## Mus musculus Top2a DNA topoisomerase 2-alpha (entries 1 to 201 of 403)

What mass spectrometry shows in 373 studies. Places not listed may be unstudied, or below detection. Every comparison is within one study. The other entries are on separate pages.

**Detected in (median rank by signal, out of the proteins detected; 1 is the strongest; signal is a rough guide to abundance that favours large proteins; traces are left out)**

lymph node T cells  rank 22 of 7000 (1 study)
E0771 cells  rank 25 of 6000 (1 study)
NSC-34 cells  rank 27 of 6300 (1 study)
LLC cells  rank 31 of 5500 (1 study)
MH22a cells  rank 41 of 6300 (1 study)
gastruloids  rank 40 of 5000 (1 study)
Th2 cells  rank 55 of 7200 (2 studies)
spermatocytes  rank 55 of 7000 (1 study)
ML-1 cells  rank 61 of 7000 (1 study)
spermatogonia  rank 66 of 5900 (2 studies, 27 to 100)
B16 cells  rank 82 of 5600 (1 study)
muscle satellite cells  rank 57 of 2700 (1 study)
cytotoxic T cells  rank 96 of 6600 (5 studies, 80 to 170)
B16-F10 cells  rank 110 of 7400 (1 study)
blood progenitor cells  rank 130 of 8300 (1 study)
T-cell blasts  rank 100 of 4100 (1 study)
Ba/F3 cells  rank 140 of 4900 (3 studies, 58 to 290)
bone marrow pro/pre-B cells  rank 140 of 4200 (1 study)
MutuDC cells  rank 170 of 6400 (1 study)
N9 microglia  rank 170 of 6300 (1 study)
anterior presomitic mesoderm  rank 190 of 7500 (1 study)
head  rank 190 of 5800 (1 study)
Hoxb8-FL cells  rank 130 of 2600 (1 study)
induced regulatory T cells  rank 160 of 3800 (1 study)
spinal cord neural stem cells  rank 190 of 5400 (1 study)
T cells  rank 220 of 6100 (3 studies, 65 to 1200)
posterior presomitic mesoderm  rank 240 of 7400 (1 study)
somites  rank 250 of 7500 (1 study)
preCFU-E bone marrow progenitors  rank 200 of 4400 (1 study)
Neuro-2a cells  rank 230 of 5200 (4 studies, 88 to 720)
colon epithelium (Mus musculus with Citrobacter rodentium)  rank 260 of 6300 (1 study)
KPK cells  rank 200 of 3700 (1 study)
KP-1 cells  rank 200 of 3600 (1 study)
embryonic stem cells  rank 240 of 5000 (25 studies, middle half 110 to 520)
thymus  rank 320 of 7900 (2 studies, 290 to 350)
lineage-negative bone marrow cells  rank 260 of 4000 (1 study)
bone marrow monocytes  rank 260 of 4100 (1 study)
bone marrow inflammatory monocytes  rank 330 of 6700 (1 study)
Th17 cells  rank 280 of 4600 (2 studies, 34 to 530)
immortalized macrophages  rank 310 of 4900 (1 study)
neural progenitor cells  rank 280 of 4000 (2 studies, 200 to 360)
CD8+ T cells  rank 380 of 6500 (15 studies, middle half 310 to 920)
preMegE bone marrow progenitors  rank 310 of 4200 (1 study)
pancreatic cancer organoids  rank 350 of 5100 (1 study)
J774A.1 cells  rank 390 of 5900 (1 study)
CD4+ T cells  rank 440 of 7100 (7 studies, 140 to 2100)
round spermatids  rank 420 of 6100 (2 studies, 90 to 740)
fetal liver HSPCs  rank 330 of 3800 (1 study)
embryo head  rank 460 of 7400 (1 study)
AML cells  rank 420 of 5600 (1 study)
pluripotent stem cells  rank 460 of 7000 (1 study)
Pfa1 cells  rank 360 of 4100 (1 study)
retinal progenitor cells  rank 400 of 4700 (1 study)
CGR8 cells  rank 450 of 6000 (1 study)
lung tumor  rank 410 of 5000 (2 studies, 190 to 640)
MEF cells  rank 420 of 5100 (1 study)
lung tumor-derived cells  rank 260 of 1800 (1 study)
blastocyst  rank 400 of 4200 (5 studies, 340 to 3000)
activated splenocytes  rank 440 of 5000 (1 study)
intestinal crypt (Paneth cell-enriched)  rank 200 of 1000 (1 study)
testis  rank 480 of 5500 (8 studies, middle half 350 to 860)
leukemia stem cells  rank 530 of 6100 (2 studies, 460 to 600)
CT26 cells  rank 320 of 2100 (1 study)
activated T cells  rank 340 of 2300 (1 study)
lung adenocarcinoma cells  rank 550 of 5500 (1 study)
NIH-3T3 cells  rank 510 of 4600 (8 studies, middle half 360 to 1000)
activated B cells  rank 670 of 7800 (2 studies, 490 to 860)
colon epithelial cells  rank 580 of 5800 (4 studies, 190 to 1900)
hepatoma cells  rank 730 of 8600 (1 study)
CLU177 cells  rank 530 of 4100 (1 study)
LM3 cells  rank 630 of 5800 (1 study)
Hoxb8 progenitor cells  rank 580 of 4800 (1 study)
fibroblasts  rank 680 of 6400 (2 studies, 200 to 1100)
intestinal organoids  rank 570 of 4600 (3 studies, 340 to 880)
bone marrow myeloid cells  rank 150 of 300 (1 study)
neocortex  rank 640 of 5100 (1 study)
primary myoblasts  rank 640 of 5000 (2 studies, 440 to 830)
hematopoietic stem cells  rank 660 of 4900 (2 studies, 630 to 690)
GT1-7 cells  rank 620 of 4200 (1 study)
Y1 cells  rank 560 of 3400 (1 study)
hematopoietic progenitor cells  rank 780 of 6600 (1 study)
colon (Mus musculus with Citrobacter rodentium)  rank 670 of 4700 (1 study)
B cells  rank 820 of 6900 (3 studies, 150 to 2300)
cortical astrocytes  rank 810 of 6500 (1 study)
γδT17 cells  rank 790 of 6100 (1 study)
embryonic fibroblasts  rank 750 of 5300 (22 studies, middle half 380 to 1200)
bone marrow stromal cells  rank 300 of 800 (1 study)
bone marrow  rank 750 of 4400 (4 studies, 460 to 3700)
pancreatic epithelial cells  rank 840 of 5400 (1 study)
LSK hematopoietic stem and progenitor cells  rank 470 of 1500 (1 study)
neural stem cells  rank 770 of 4000 (3 studies, 740 to 4400)
Pfa1 embryonic fibroblasts  rank 540 of 1900 (1 study)
cortical neurons (Mus musculus with West Nile virus)  rank 870 of 4800 (1 study)
mIMCD-3 cells  rank 890 of 5100 (2 studies, 85 to 1700)
BMA3.1A7 cells  rank 940 of 5500 (1 study)
muscle stem cells  rank 1100 of 6900 (1 study)
pre-B cells  rank 740 of 3000 (2 studies, 120 to 1400)
forearm bone  rank 1100 of 6400 (1 study)
pelvis  rank 1100 of 6100 (1 study)
femur  rank 1100 of 6200 (1 study)
bone marrow neutrophils  rank 870 of 3700 (4 studies, 260 to 1400)
morula  rank 580 of 1600 (3 studies, 480 to 890)
8-cell embryo  rank 920 of 3900 (2 studies, 900 to 930)
primary neurons  rank 1400 of 9200 (1 study)
BV-2 cells  rank 1200 of 6200 (3 studies, 640 to 2300)
calvaria  rank 1000 of 4600 (1 study)
MIN6 cells  rank 1100 of 5600 (2 studies, 690 to 1600)
small cell lung cancer cells  rank 1200 of 5700 (1 study)
bEnd.3 cells  rank 1100 of 5300 (2 studies, 600 to 1700)
embryo  rank 1200 of 5400 (2 studies, 100 to 2200)
splenic CD4+ T cells  rank 650 of 1700 (1 study)
kidney medullary cells  rank 1000 of 4200 (1 study)
neuroblastoma tumor  rank 1500 of 8200 (2 studies, 950 to 2000)
cortical thymic epithelial cells  rank 890 of 2900 (1 study)
macrophages  rank 1200 of 5500 (2 studies, 960 to 1500)
small intestine epithelium  rank 1100 of 4200 (2 studies, 920 to 1300)
cardiac outflow tract  rank 1300 of 6200 (1 study)
spleen  rank 1400 of 7000 (10 studies, middle half 1000 to 2200)
activated CD4+ T cells  rank 1200 of 4600 (2 studies, 1100 to 1200)
AML12 cells  rank 1100 of 4100 (3 studies, 760 to 2300)
tail tendon  rank 830 of 2300 (1 study)
RAW264.7 cells  rank 1200 of 5100 (4 studies, 680 to 1900)
lung fibroblasts  rank 1500 of 7100 (1 study)
jejunum  rank 1300 of 5400 (3 studies, 690 to 1300)
NCU10K cells  rank 1100 of 3600 (1 study)
tenocytes  rank 1500 of 6200 (1 study)
colon  rank 1800 of 8200 (4 studies, 1700 to 1900)
lung neutrophils  rank 1300 of 4000 (2 studies, 750 to 1900)
IMG microglial cells  rank 2000 of 7700 (2 studies, 1600 to 2300)
Hepa 1-6 cells  rank 1800 of 6100 (2 studies, 690 to 2800)
colon crypt stem cells  rank 920 of 1600 (1 study)
C2C12 cells  rank 1800 of 6100 (2 studies, 1700 to 2000)
osteoclasts  rank 1400 of 3400 (1 study)
cortical projection neurons  rank 900 of 1400 (1 study)
Hoxb8-derived neutrophils  rank 1500 of 3900 (1 study)
bone marrow-derived macrophages  rank 1800 of 5600 (8 studies, middle half 580 to 2800)
cortical cultures  rank 1300 of 2700 (2 studies, 480 to 2000)
RIL-175 cells  rank 1100 of 1900 (1 study)
MPC3 cells  rank 1300 of 2500 (1 study)
gastric epithelial cells  rank 1700 of 4400 (1 study)
cerebellum  rank 1800 of 5000 (2 studies, 970 to 2600)
bone marrow-derived dendritic cells  rank 1500 of 3200 (1 study)
mast cells  rank 2200 of 6600 (1 study)
naive CD8+ T cells  rank 1800 of 4300 (1 study)
iKras PDAC cells  rank 1900 of 5100 (1 study)
colon absorptive progenitor cells  rank 1100 of 1600 (1 study)
spinal cord stem cell cultures  rank 2000 of 4900 (1 study)
ileum  rank 2200 of 6100 (1 study)
preosteoclasts  rank 2100 of 5600 (1 study)
blood basophils  rank 1800 of 3700 (1 study)
immortalized bone marrow-derived macrophages  rank 2000 of 4300 (4 studies, 1400 to 2200)
cortical cultures (Mus musculus with Human alphaherpesvirus 1)  rank 2000 of 4100 (1 study)
cancer-associated fibroblasts  rank 2300 of 5500 (1 study)
cecal submucosal edema  rank 1400 of 2100 (1 study)
intestinal epithelial cells  rank 2800 of 7300 (1 study)
C2C12 myotubes  rank 2400 of 5400 (2 studies, 1900 to 3000)
natural killer cells  rank 2300 of 4600 (2 studies, 1500 to 3000)
spleen B cells  rank 2600 of 5900 (2 studies, 1900 to 3400)
back skin  rank 2100 of 3600 (1 study)
small intestine  rank 2700 of 6000 (2 studies)
pericytes  rank 2500 of 5000 (1 study)
glomerulus  rank 3000 of 7200 (2 studies, 2200 to 3800)
synovial fluid cells  rank 2000 of 3100 (1 study)
oocytes  rank 2300 of 3700 (1 study)
cortical neurons  rank 2800 of 5800 (6 studies, 740 to 4500)
pancreatic cancer cells  rank 3200 of 7100 (1 study)
ovary  rank 3200 of 6900 (2 studies, 2700 to 3700)
naive CD4+ T cells  rank 2500 of 4200 (2 studies, 2200 to 2700)
MII oocytes  rank 2800 of 5200 (2 studies, 2200 to 3400)
alveolar macrophages  rank 2400 of 4000 (1 study)
microglia  rank 2800 of 4900 (2 studies, 640 to 4900)
cortical GFP-negative cells  rank 2500 of 3900 (2 studies, 2100 to 2900)
Hoxb8-derived macrophages  rank 2900 of 5100 (2 studies, 2500 to 3200)
late 2-cell embryo  rank 2900 of 5200 (2 studies, 2300 to 3500)
blood myeloid cells  rank 3200 of 6000 (1 study)
sperm  rank 2700 of 4200 (1 study)
liver  rank 3300 of 6200 (12 studies, middle half 2300 to 4200)
brown adipose tissue  rank 3000 of 5400 (2 studies, 2900 to 3200)
Paneth cells  rank 2800 of 4600 (1 study)
distal colon  rank 3300 of 6000 (1 study)
proximal colon  rank 3300 of 5900 (1 study)
late 1-cell embryo  rank 3100 of 5200 (2 studies, 2600 to 3700)
lung  rank 4000 of 8400 (3 studies, 2800 to 6000)
kidney  rank 3700 of 7100 (4 studies, 2200 to 5000)
full-grown oocytes  rank 2900 of 4200 (1 study)
heart  rank 3500 of 6000 (2 studies, 3200 to 3900)
spinal cord macrophages  rank 4200 of 8400 (1 study)
stomach  rank 4200 of 7700 (2 studies, 4100 to 4400)
large intestine  rank 4100 of 7300 (1 study)
hippocampal neurons  rank 4400 of 8000 (1 study)
hippocampus  rank 4000 of 6300 (2 studies, 3900 to 4000)
intestine  rank 4500 of 7600 (3 studies, 1800 to 5100)
striatum  rank 4700 of 7200 (2 studies, 4200 to 5100)

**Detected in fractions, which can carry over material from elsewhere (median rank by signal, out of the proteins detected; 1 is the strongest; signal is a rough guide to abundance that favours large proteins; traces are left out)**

embryonic stem cells, mitotic chromosomes  rank 2 of 3100 (1 study)
embryonic stem cells, nuclear extract  rank 4 of 3200 (2 studies, 4 to 5)
embryonic stem cells, nucleus  rank 16 of 4200 (3 studies, 12 to 130)
embryonic fibroblasts, chromatin gradient fraction 2  rank 13 of 1900 (1 study)
early differentiated embryonic stem cells, chromatin  rank 22 of 4200 (1 study)
embryonic stem cells, chromatin  rank 30 of 3400 (6 studies, 14 to 120)
epiblast stem cells, chromatin  rank 35 of 4000 (1 study)
leptotene/zygotene spermatocytes, chromatin  rank 45 of 1700 (1 study)